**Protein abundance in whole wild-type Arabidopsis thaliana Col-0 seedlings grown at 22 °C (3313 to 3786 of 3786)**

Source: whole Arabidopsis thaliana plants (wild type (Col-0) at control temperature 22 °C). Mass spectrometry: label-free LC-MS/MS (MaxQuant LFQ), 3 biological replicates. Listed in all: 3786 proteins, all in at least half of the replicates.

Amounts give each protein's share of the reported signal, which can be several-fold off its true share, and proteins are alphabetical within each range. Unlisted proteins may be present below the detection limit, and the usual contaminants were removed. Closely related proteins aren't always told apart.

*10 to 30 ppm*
• 4CLL9 – 4-coumarate--CoA ligase-like 9
• AAO – L-ascorbate oxidase
• ABCB26 – ABC transporter B family member 26, chloroplastic
• ABCG12 – ABC transporter G family member 12
• ACA11 – Putative calcium-transporting ATPase 11, plasma membrane-type
• AL3 – PHD finger protein ALFIN-LIKE 3
• ARF3 – ADP-ribosylation factor 3
• ARP2 – Large ribosomal subunit protein uL3y
• At1g01540/LRK10L-2.1/LRK10L-2.5 – Probable serine/threonine-protein kinase At1g01540
• At1g06840 – Probable LRR receptor-like serine/threonine-protein kinase At1g06840
• At1g07360/At2g29580 – Zinc finger CCCH domain-containing protein 4
• At1g07470 – At1g07470/F22G5_13
• At1g22510 – E3 ubiquitin-protein ligase RNF170
• At1g28510 – At1g28510/F3M18_5
• At1g28600 – GDSL esterase/lipase At1g28600
• At1g28660 – GDSL esterase/lipase At1g28660
• At1g30700 – Berberine bridge enzyme-like 8
• At1g33610 – Leucine-rich repeat (LRR) family protein
• At1g33780 – Electron transporter, putative (DUF179)
• At1g48210 – Protein kinase superfamily protein
• At1g50920 – Nucleolar GTP-binding protein 1
• At1g56423 – Uncharacterized protein
• At1g60730 – Probable aldo-keto reductase 5
• At1g61900 – Uncharacterized GPI-anchored protein At1g61900
• At1g65220 – ARM repeat superfamily protein
• At1g71840 – Transducin family protein / WD-40 repeat family protein
• At2g02400 – NAD(P)-binding Rossmann-fold superfamily protein
• At2g15860 – BAT2 domain protein
• At2g20330 – At2g20330/F11A3.12
• At2g21860 – At2g21860/F7D8.18
• At2g25800 – Elongation factor Ts (DUF810)
• At2g27290 – At2g27290
• At2g32450 – Uncharacterized TPR repeat-containing protein At2g32450
• At2g32850 – non-specific serine/threonine protein kinase
• At2g33630 – At2g33630/F4P9.40
• At2g35010 – Thioredoxin O1, mitochondrial
• At2g37230 – Large ribosomal subunit protein mL102 (rPPR5)
• At2g37400 – At2g37400
• At2g39750 – Probable methyltransferase PMT11
• At2g43945 – Cysteine sulfinate desulfinase/cysteine desulfurase and related enzymes
• At2g45060 – Alanine-tRNA ligase
• At3g02900 – At3g02900
• At3g03060 – P-loop containing nucleoside triphosphate hydrolases superfamily protein
• At3g05500 – REF/SRPP-like protein At3g05500
• At3g05625 – At3g05625
• At3g07690 – Glycerol-3-phosphate dehydrogenase [NAD(+)] At3g07690, cytosolic
• At3g10130 – Heme-binding-like protein At3g10130, chloroplastic
• At3g11560 – AT3G11560 protein
• At3g15180 – ARM repeat superfamily protein
• At3g25545 – AT3g25550/MWL2_17
• At3g26560 – Probable pre-mRNA-splicing factor ATP-dependent RNA helicase DEAH5
• At3g55020 – Ypt/Rab-GAP domain of gyp1p superfamily protein
• At4g01995 – Beta-carotene isomerase D27
• At4g22000 – At4g22000
• At4g22285 – Ubiquitin C-terminal hydrolases superfamily protein
• At4g24730 – Manganese-dependent ADP-ribose/CDP-alcohol diphosphatase
• At4g28780 – GDSL esterase/lipase At4g28780
• At4g32930 – Uncharacterized protein At4g32930
• At4g32940 – Vacuolar-processing enzyme gamma-isozyme
• At4g35360 – At4g35360/F23E12_80
• At4g39880 – Large ribosomal subunit protein uL23m
• At5g05210 – Surfeit locus protein 6
• At5g09620 – Octicosapeptide/Phox/Bem1p family protein
• At5g13560 – At5g13560
• At5g14720 – Protein kinase superfamily protein
• At5g18200 – ADP-glucose phosphorylase
• At5g19680 – Protein phosphatase 1 regulatory inhibitor subunit PPP1R7 homolog
• At5g23390 – AT5g23390/T32G24_2
• At5g27330 – Prefoldin chaperone subunit family protein
• At5g27990 – At5g27990
• At5g42570 – Endoplasmic reticulum transmembrane protein
• At5g50100 – Uncharacterized protein At5g50100, chloroplastic
• At5g58100 – Transmembrane protein
• At5g67150 – Anthranilate N-hydroxycinnamoyl/benzoyltransferase-like protein
• ATS3B – Embryo-specific protein ATS3B
• BAM1 – Beta-amylase 1, chloroplastic
• BGLU40 – Beta-glucosidase 40
• BIG2 – Brefeldin A-inhibited guanine nucleotide-exchange protein 2
• BRR2C – DExH-box ATP-dependent RNA helicase DExH14
• BSK3/BSK4 – Serine/threonine-protein kinase BSK3
• BUB3.1 – Mitotic checkpoint protein BUB3.1
• CAR7 – Protein C2-DOMAIN ABA-RELATED 7
• CBP60B – Calmodulin-binding protein 60 B
• CBSX1 – CBS domain-containing protein CBSX1, chloroplastic
• CINV2 – Alkaline/neutral invertase CINV2
• COG3 – Conserved oligomeric Golgi complex subunit 3
• COV1/LCV1 – Protein CONTINUOUS VASCULAR RING 1
• CPK32 – Calcium-dependent protein kinase 32
• CRD – 12S seed storage protein CRD
• CRK7 – Cysteine-rich receptor-like protein kinase 7
• CRR42 – Protein CHLORORESPIRATORY REDUCTION 42, chloroplastic
• CSN8 – COP9 signalosome complex subunit 8
• CuAOgamma1 – Amine oxidase [copper-containing] gamma 1
• CUL1 – Cullin-1
• CUL4 – Cullin-4
• CYP18-2 – Peptidyl-prolyl cis-trans isomerase CYP18-2
• CYP71B5 – Cytochrome P450 71B5
• CYP72A11 – Cytochrome P450 72A11
• CYS1 – Cysteine proteinase inhibitor 1
• DCL – Protein DCL homolog, chloroplastic
• DHNAT1 – 1,4-dihydroxy-2-naphthoyl-CoA thioesterase 1
• DRT101 – Phosphoacetylglucosamine mutase
• EIF(ISO)4G2 – Eukaryotic translation initiation factor isoform 4G-2
• EIF4B3 – Eukaryotic translation initiation factor 4B3
• ELP1 – Elongator complex protein 1
• EMB1441 – Gb|AAF56406.1
• ERD3 – Probable methyltransferase PMT21
• ETFA – Electron transfer flavoprotein subunit alpha, mitochondrial
• EXL1 – Protein EXORDIUM-like 1
• EXO70H7 – Exocyst subunit Exo70 family protein
• F22O6_150 – Late embryogenesis abundant (LEA) hydroxyproline-rich glycoprotein family
• F26K9_250 – Plant invertase/pectin methylesterase inhibitor superfamily protein
• F28O9.70 – At3g57220
• FAD2 – Delta(12)-fatty-acid desaturase
• FATA2 – Oleoyl-acyl carrier protein thioesterase 2, chloroplastic
• FAX3 – Protein FATTY ACID EXPORT 3, chloroplastic
• FLA2 – Fasciclin-like arabinogalactan protein 2
• FPA – Flowering time control protein FPA
• FPS2 – Farnesyl pyrophosphate synthase 2
• FREE1 – Protein FREE1
• FSD2 – Superoxide dismutase [Fe] 2, chloroplastic
• FTSH3 – ATP-dependent zinc metalloprotease FTSH 3, mitochondrial
• FTSH9/FTSH7 – ATP-dependent zinc metalloprotease FTSH 9, chloroplastic
• GATC – Glutamyl-tRNA(Gln) amidotransferase subunit C, chloroplastic/mitochondrial
• GGCT2;3 – Gamma-glutamylcyclotransferase 2-3
• GRH1 – GRR1-like protein 1
• GSNAP – Gamma-soluble NSF attachment protein
• HDA15 – Histone deacetylase 15
• HIR2 – Hypersensitive-induced response protein 2
• HISN7 – Bifunctional phosphatase IMPL2, chloroplastic
• HLB1 – Protein HLB1
• HMGCL – Hydroxymethylglutaryl-CoA lyase, mitochondrial
• HSP70-15 – Heat shock 70 kDa protein 15
• HSP70-16 – Heat shock 70 kDa protein 16
• HY2 – Phytochromobilin:ferredoxin oxidoreductase, chloroplastic
• IAP1 – At1g18660
• ILL4 – IAA-amino acid hydrolase ILR1-like 4
• IQD31 – Protein IQ-DOMAIN 31
• IQM1/IQM4 – IQ domain-containing protein IQM1
• ISA1 – Isoamylase 1, chloroplastic
• JAL41 – Jacalin-related lectin 41
• KCS19 – 3-ketoacyl-CoA synthase 19
• KCS9 – 3-ketoacyl-CoA synthase 9
• LA1 – La protein 1
• LECRK41/LECRK43/LECRK42 – L-type lectin-domain containing receptor kinase IV.1
• LRX3 – Leucine-rich repeat extensin-like protein 3
• MCCB – Methylcrotonoyl-CoA carboxylase beta chain, mitochondrial
• MEM1 – C3HC zinc finger-like protein
• MFC19.17 – RNI-like superfamily protein
• MFDX2 – Adrenodoxin-like protein 2, mitochondrial
• MHF15.12 – Ribosome biogenesis protein NSA2 homolog
• MMN10.21 – K-stimulated pyrophosphate-energized sodium pump protein
• MOP10.2 – AT5g05480/MOP10_2
• MOP9.8 – Dipeptidyl peptidase IV-like protein
• MOS11 – Protein MODIFIER OF SNC1 11
• MRI1.6 – At5g57700
• MSI1 – Histone-binding protein MSI1
• NAT3 – Nucleobase-ascorbate transporter 3
• NBP35 – Cytosolic Fe-S cluster assembly factor NBP35
• ND1 – NADH-ubiquinone oxidoreductase chain 1
• NDT2 – Nicotinamide adenine dinucleotide transporter 2, mitochondrial
• NRPB1 – DNA-directed RNA polymerase II subunit RPB1
• NUDT20 – Nudix hydrolase 20, chloroplastic
• NUP58 – Nuclear pore complex protein NUP58
• OBGL – GTP-binding protein OBGC, chloroplastic
• OMTF3 – S-adenosyl-L-methionine-dependent methyltransferases superfamily protein
• ORLIKE – Protein ORANGE-LIKE, chloroplastic
• P4H2 – Prolyl 4-hydroxylase 2
• P4H4 – Probable prolyl 4-hydroxylase 4
• P58IPK – DnaJ protein P58IPK homolog
• PAE3 – Pectin acetylesterase 3
• PAH1 – Phosphatidate phosphatase PAH1
• PDLP3 – Plasmodesmata-located protein 3
• PERK1 – Proline-rich receptor-like protein kinase PERK1
• PFK6 – ATP-dependent 6-phosphofructokinase 6
• PHF1 – SEC12-like protein 1
• PK3 – non-specific serine/threonine protein kinase
• PME1 – Pectinesterase 1
• PPCS1/PPCS2 – Phosphopantothenate--cysteine ligase 1
• PPR336 – Small ribosomal subunit protein mS86 (rPPR1)
• PRA1B1 – PRA1 family protein B1
• PRS5 – Ribose-phosphate pyrophosphokinase 5, chloroplastic
• PSD3 – Phosphatidylserine decarboxylase proenzyme 3
• PUMPKIN – Uridylate kinase PUMPKIN, chloroplastic
• PUX5 – Plant UBX domain-containing protein 5
• RABA5A – Ras-related protein RABA5a
• RAE1 – Protein RAE1
• RBL15 – Rhomboid-like protein 15
• RBX1A – RING-box protein 1a
• RH14 – DEAD-box ATP-dependent RNA helicase 14
• RH26 – DEAD-box ATP-dependent RNA helicase 26
• RH35 – DEAD-box ATP-dependent RNA helicase 35
• RH7 – DEAD-box ATP-dependent RNA helicase 7
• RIBA3 – Monofunctional riboflavin biosynthesis protein RIBA 3, chloroplastic
• RPL13AC – Large ribosomal subunit protein uL13x
• RPL18AD – Large ribosomal subunit protein eL20w
• RPL35C – Large ribosomal subunit protein uL29x
• RPS9M – Small ribosomal subunit protein uS9m
• RSZ22A – Serine/arginine-rich splicing factor RSZ22A
• SBT1.6 – Subtilisin-like protease SBT1.6
• SBT3.13 – Subtilisin-like protease SBT3.13
• SBT4.12 – Subtilisin-like protease SBT4.12
• SEC15B – Exocyst complex component SEC15B
• SEC24C – Protein transport protein SEC24 C
• SGPP – Haloacid dehalogenase-like hydrolase domain-containing protein Sgpp
• SPK1 – Guanine nucleotide exchange factor SPIKE 1
• SPP3B – Probable sucrose-phosphatase 3b
• SQS1 – Squalene synthase 1
• SR1IP1 – BTB/POZ domain-containing protein SR1IP1
• SSL8 – Protein STRICTOSIDINE SYNTHASE-LIKE 8
• SYP32 – Syntaxin-32
• SYP52 – Syntaxin-52
• T16L24.200 – Large ribosomal subunit protein mL43
• T19K24.16 – At5g44730
• T20N10_10 – Ribosomal protein L1p/L10e family
• T5L19.180 – Protein phosphatase methylesterase 1
• TAF15B – Transcription initiation factor TFIID subunit 15b
• TGA2/TGA6/TGA5 – Transcription factor TGA2
• THO2 – THO complex subunit 2
• THO5B – THO complex subunit 5B
• TIF3K1 – Eukaryotic translation initiation factor 3 subunit K
• TIM50 – Mitochondrial import inner membrane translocase subunit TIM50
• TIR – Toll/interleukin-1 receptor-like protein
• TML – At5g57460
• TOPP3 – Serine/threonine-protein phosphatase PP1 isozyme 3
• TPS5 – Alpha,alpha-trehalose-phosphate synthase [UDP-forming] 5
• TRM112A – Multifunctional methyltransferase subunit TRM112 homolog A
• TRM2A – RNA methyltransferase family protein
• TRS130 – Trafficking protein particle complex II-specific subunit 130 homolog
• TRZ2 – tRNase Z TRZ2, chloroplastic
• TRZ3 – tRNase Z TRZ3, mitochondrial
• TUBB6 – Tubulin beta-6 chain
• UBP2 – Ubiquitin carboxyl-terminal hydrolase 2
• UGE4 – UDP-glucose 4-epimerase 4
• UGT72B1 – UDP-glycosyltransferase 72B1
• UGT72B3 – UDP-glycosyltransferase 72B3
• UGT76C1 – UDP-glycosyltransferase 76C1
• UPL1/UPL2 – E3 ubiquitin-protein ligase UPL1
• UTR3/UTR1 – UDP-galactose/UDP-glucose transporter 3
• VPS35A – Vacuolar protein sorting-associated protein 35A
• VSR1 – Vacuolar-sorting receptor 1
• WAV2 – Alpha/beta hydrolase domain-containing protein WAV2
• WDR12 – Ribosome biogenesis protein WDR12 homolog
• XRN3 – 5'-3' exoribonuclease 3
• XTH31 – Xyloglucan endotransglucosylase/hydrolase protein 31
• YAO – U3 snoRNP-associated protein-like YAO

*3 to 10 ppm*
• AAAS – Aladin
• AAC3 – ADP,ATP carrier protein 3, mitochondrial
• ABA2 – Xanthoxin dehydrogenase
• ABCB21 – ABC transporter B family member 21
• ACA1 – Calcium-transporting ATPase 1
• ACBP1 – Acyl-CoA-binding domain-containing protein 1
• AGLU1 – Maltase
• ALA3 – Phospholipid-transporting ATPase 3
• AMSH3 – AMSH-like ubiquitin thioesterase 3
• AN – C-terminal binding protein AN
• ANU7 – Embryo defective 2737
• AP22.7 – AT4G37190 protein
• ARP7 – Actin-related protein 7
• ASE1 – Amidophosphoribosyltransferase 1, chloroplastic
• ASIL2 – Trihelix transcription factor ASIL2
• ASN1 – Asparagine synthetase [glutamine-hydrolyzing] 1
• At1g15730 – At1g15730/F7H2_7
• At1g18700 – DNAJ heat shock N-terminal domain-containing protein
• At1g24610 – F21J9.27
• At1g72340 – Translation initiation factor eIF2B subunit alpha
• At1g80180 – MAPK kinase substrate protein At1g80180
• At2g01220 – Nucleotidylyl transferase superfamily protein
• At2g23370 – Cyclin delta-3
• At2g24280 – Alpha/beta-Hydrolases superfamily protein
• At2g26780 – ARM repeat superfamily protein
• At2g28450 – Zinc finger CCCH domain-containing protein 24
• At2g33255 – Haloacid dehalogenase-like hydrolase domain-containing protein At2g33255
• At2g36290 – Alpha/beta-Hydrolases superfamily protein
• At2g37050 – Leucine-rich repeat protein kinase family protein
• At2g40313 – Autophagy-like protein
• At2g43235 – Phosphoribosylformylglycinamidine synthase
• At2g47010 – Calcium/calcium/calmodulin-dependent Serine/Threonine-kinase
• At3g04010 – glucan endo-1,3-beta-D-glucosidase
• At3g13160 – Small ribosomal subunit protein mS79 (rPPR3b)
• At3g13940 – DNA binding / DNA-directed RNA polymerase
• At3g15110 – At3g15110
• At3g15980 – Coatomer subunit beta'-3
• At3g27325 – GPI inositol-deacylase
• At3g33530 – Transducin family protein / WD-40 repeat family protein
• At3g46220 – E3 UFM1-protein ligase 1 homolog
• At3g46280 – Kinase-like protein
• At3g54760 – Dentin sialophosphoprotein-like protein
• At3g56060 – AT3g56060/F18O21_20
• At4g02220 – Putative zinc finger protein
• At4g03200 – Catalytics
• At4g11790 – AT4g11790/T5C23_220
• At4g12340 – AT4g12340/T4C9_180
• At4g12980 – Cytochrome b561 and DOMON domain-containing protein At4g12980
• At4g18905 – Transducin/WD40 repeat-like superfamily protein
• At4g24090 – At4g24090
• At4g33180 – Alpha/beta-Hydrolases superfamily protein
• At4g33500 – Probable protein phosphatase 2C 62
• At4g34480 – Glucan endo-1,3-beta-glucosidase 7
• At4g35785 – RNA-binding (RRM/RBD/RNP motifs) family protein
• At4g38890 – tRNA-dihydrouridine(47) synthase [NAD(P)(+)]-like
• At5g05200 – Uncharacterized aarF domain-containing protein kinase At5g05200, chloroplastic
• At5g07340 – Calnexin homolog 2
• At5g10020 – Probable inactive receptor kinase At5g10020
• At5g10780 – ER membrane protein complex subunit 4
• At5g11330 – At5g11330
• At5g14170 – SWI/SNF complex component SNF12 homolog
• At5g14240 – Thioredoxin superfamily protein
• At5g15980 – Small ribosomal subunit protein mS81 (rPPR8)
• At5g16810 – Protein kinase superfamily protein
• At5g21105 – L-ascorbate oxidase
• At5g22020 – At5g22020
• At5g27410 – Branched-chain-amino-acid aminotransferase-like protein 2
• At5g37475 – Eukaryotic translation initiation factor 3 subunit J
• At5g42250 – Alcohol dehydrogenase-like 7
• At5g45160 – Protein ROOT HAIR DEFECTIVE 3 homolog 2
• At5g45510 – Probable disease resistance protein At5g45510
• At5g48370 – Thioesterase/thiol ester dehydrase-isomerase superfamily protein
• At5g53330 – Proline-rich cell wall protein-like
• At5g56590 – Glucan endo-1,3-beta-glucosidase 13
• At5g66900 – Probable disease resistance protein At5g66900
• ATJ13 – Chaperone protein dnaJ 13
• AZI1 – pEARLI1-like lipid transfer protein 1
• C/VIF2 – Cell wall / vacuolar inhibitor of fructosidase 2
• CAD8 – Cinnamyl alcohol dehydrogenase 8
• CAMTA3 – Calmodulin-binding transcription activator 3
• CAMTA6 – Calmodulin-binding transcription activator 6
• CBSCBS2 – SNF1-related protein kinase regulatory subunit gamma-1-like
• CBSCBSPB3 – CBS domain-containing protein CBSCBSPB3
• CDC73 – Protein CDC73 homolog
• CDKC-2/CDKC-1 – Cyclin-dependent kinase C-2
• CGL160 – Protein CONSERVED ONLY IN THE GREEN LINEAGE 160, chloroplastic
• CID7 – Polyadenylate-binding protein-interacting protein 7
• CLPF – Clp protease adapter protein ClpF, chloroplastic
• CLSC5 – Probable methyltransferase At1g29790
• COG4 – Conserved oligomeric Golgi complex subunit 4
• CSD3 – Superoxide dismutase [Cu-Zn] 3
• CTF2B – FAD/NAD(P)-binding oxidoreductase family protein
• CTPA1 – Carboxyl-terminal-processing peptidase 1, chloroplastic
• CuAOgamma2 – Amine oxidase [copper-containing] gamma 2
• CYP40 – Peptidyl-prolyl cis-trans isomerase CYP40
• CYP705A19 – AT3g20100/MAL21_14
• CYP71B20/CYP71B19 – Cytochrome P450 71B20
• CYP81D1 – Cytochrome P450 81D1
• D2HGDH – D-2-hydroxyglutarate dehydrogenase, mitochondrial
• DAPB3 – Dihydrodipicolinate reductase-like protein CRR1, chloroplastic
• DGP3 – DAR GTPase 3, chloroplastic
• DHAPRD – Glycerol-3-phosphate dehydrogenase [NAD(+)] 1, chloroplastic
• DHS – Deoxyhypusine synthase
• DYW7 – Pentatricopeptide repeat-containing protein At1g19720
• ECT5 – YTH domain-containing family protein
• EMB1796 – Pentatricopeptide repeat-containing protein At3g49240, mitochondrial
• EMB2750 – Pentatricopeptide repeat-containing protein At3g06430, chloroplastic
• EML3 – Protein EMSY-LIKE 3
• ETG1 – Mini-chromosome maintenance complex-binding protein
• FKBP42 – Peptidyl-prolyl cis-trans isomerase FKBP42
• FKGP – Bifunctional fucokinase/GDP-fucose pyrophosphorylase
• FTSH4 – ATP-dependent zinc metalloprotease FTSH 4, mitochondrial
• G6PD6 – Glucose-6-phosphate 1-dehydrogenase 6, cytoplasmic
• GC5 – Golgin candidate 5
• GNL1 – ARF guanine-nucleotide exchange factor GNL1
• GOS12 – Golgi SNAP receptor complex member 1-2
• GPP1 – (DL)-glycerol-3-phosphatase 1, mitochondrial
• IMPA3 – Importin subunit alpha-3
• IPS3 – Probable inositol 3-phosphate synthase isozyme 3
• JAL4 – Jacalin-related lectin 4
• JMJ21 – Lysine-specific demethylase JMJ21
• KIN13A – Kinesin-like protein KIN-13A
• LCAT1 – Lecithin-cholesterol acyltransferase-like 1
• LIP1 – Lipoyl synthase, mitochondrial
• LLP – Lectin-like protein
• LLR1 – Di-glucose binding protein with Leucine-rich repeat domain-containing protein
• LNP22 – At4g31080
• MAG5 – Protein transport protein SEC16A homolog
• MAP65-2 – 65-kDa microtubule-associated protein 2
• MCO15.16 – At5g55210
• MEE6.12 – At5g41050
• MJB21.14 – Leucine carboxyl methyltransferase
• MJH22.10 – Emb|CAB81845.1
• MJK13.11 – AT3g15450/MJK13_11
• MTV1 – Protein MODIFIED TRANSPORT TO THE VACUOLE 1
• MUB3.19 – Ribosomal protein L18e/L15 superfamily protein
• MURE – UDP-N-acetylmuramoyl-L-alanyl-D-glutamate--2,6-diaminopimelate ligase MurE homolog, chloroplastic
• MWD22.17 – Ubiquinol-cytochrome C chaperone family protein
• MYH9.17 – At5g09960
• MYH9.9 – Splicing factor, CC1-like protein
• NAGLU – Alpha-N-acetylglucosaminidase
• NAS3 – Nicotianamine synthase 3
• NAS4 – Probable nicotianamine synthase 4
• NOT3 – Transcription regulator NOT2/NOT3/NOT5 family protein
• NSN1 – Guanine nucleotide-binding protein-like NSN1
• NUDT15 – Nudix hydrolase 15, mitochondrial
• NUP50A – Nuclear pore complex protein NUP50A
• NUP85 – Nuclear pore complex protein NUP85
• NUP98A – Nuclear pore complex protein NUP98A
• OSM34 – Osmotin-like protein OSM34
• PA200 – Proteasome activator subunit 4
• PAT1 – Protein PAT1 homolog
• PAT24 – Protein S-acyltransferase 24
• PATL6 – Patellin-6
• PBE2 – Proteasome subunit beta type-5-B
• PCAP2 – Plasma membrane-associated cation-binding protein 2
• PDAT1 – Phospholipid:diacylglycerol acyltransferase 1
• PDCB2 – PLASMODESMATA CALLOSE-BINDING PROTEIN 2
• PDF1 – Protodermal factor 1
• PDS5C – Sister chromatid cohesion protein PDS5 homolog C
• PER17 – Peroxidase 17
• PER50 – Peroxidase 50
• PER56 – Peroxidase 56
• PER72 – Peroxidase 72
• PEX14 – Peroxisomal membrane protein PEX14
• PFD3 – Prefoldin subunit 3
• PFK4 – ATP-dependent 6-phosphofructokinase 4, chloroplastic
• PI4KA1 – Phosphatidylinositol 4-kinase alpha 1
• PLP2 – Patatin-like protein 2
• PME17 – Probable pectinesterase/pectinesterase inhibitor 17
• PNM1 – Small ribosomal subunit protein mL104 (rPPR9)
• POT7 – Potassium transporter 7
• PSD – Exportin-T
• PTAC3 – Plastid transcriptionally active 3
• PTI13 – PTI1-like tyrosine-protein kinase 3
• PYRR – Riboflavin biosynthesis protein PYRR, chloroplastic
• QCR6-1/QCR6-2 – Cytochrome b-c1 complex subunit 6-1, mitochondrial
• RAF24 – RAF-like serine/threonine-protein kinase 24
• RD19C – Probable cysteine protease RD19C
• REP – Rab escort protein 1
• RFC2 – Replication factor C subunit 2
• RFC4 – Replication factor C subunit 4
• RH5 – DEAD-box ATP-dependent RNA helicase 5
• RH51 – DEAD-box ATP-dependent RNA helicase 51
• RNR1 – Ribonuclease II, chloroplastic/mitochondrial
• RPA2B – Replication protein A 32 kDa subunit B
• RPN13 – 26S proteasome regulatory subunit RPN13
• RRP44A – Exosome complex exonuclease RRP44 homolog A
• RRP5 – rRNA biogenesis protein RRP5
• SCC3 – Sister-chromatid cohesion protein 3
• SE – Serrate RNA effector molecule
• SEC5B – Exocyst complex component SEC5B
• SEC6 – Exocyst complex component SEC6
• SECE1 – Preprotein translocase subunit SECE1
• SH3P1 – SH3 domain-containing protein 1
• SRP19 – Signal recognition particle 19 kDa protein
• SS4 – Probable starch synthase 4, chloroplastic/amyloplastic
• SWA1 – Protein SLOW WALKER 1
• SWEETIE – Protein SWEETIE
• SWI3C – SWI/SNF complex subunit SWI3C
• T17J13.200 – RING-type E3 ubiquitin transferase
• T32B20.g – Tetratricopeptide repeat (TPR)-like superfamily protein
• TGD4 – Protein TRIGALACTOSYLDIACYLGLYCEROL 4, chloroplastic
• TH1 – Thiamine biosynthetic bifunctional enzyme TH1, chloroplastic
• TH2 – Bifunctional TH2 protein, mitochondrial
• TIM44-2 – Mitochondrial import inner membrane translocase subunit TIM44-2
• TOM2AH2 – Tetraspanin-18
• TON1A – Protein TONNEAU 1a
• TPS11 – Probable alpha,alpha-trehalose-phosphate synthase [UDP-forming] 11
• TRM9 – tRNA (carboxymethyluridine(34)-5-O)-methyltransferase
• TRPA1 – Tryptophan synthase alpha chain
• TRS120 – Trafficking protein particle complex II-specific subunit 120 homolog
• TTG1 – Protein TRANSPARENT TESTA GLABRA 1
• TTL – Uric acid degradation bifunctional protein TTL
• TYW1 – S-adenosyl-L-methionine-dependent tRNA 4-demethylwyosine synthase
• UGE2 – UDP-glucose 4-epimerase 2
• UGT79B2 – UDP-glycosyltransferase 79B2
• UGT89B1 – Flavonol 3-O-glucosyltransferase UGT89B1
• UIEF1 – At4g10970
• URE – Urease
• VIP2 – Probable NOT transcription complex subunit VIP2
• VPS18 – Vacuolar sorting protein 18
• VPS41 – Vacuolar protein sorting-associated protein 41 homolog

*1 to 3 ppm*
• ANNAT7 – Annexin D7
• HCF222 – Chaperone
• MDAR3 – Monodehydroascorbate reductase 3
• PDE327 – FAD/NAD(P)-binding oxidoreductase family protein
• RH39 – DEAD-box ATP-dependent RNA helicase 39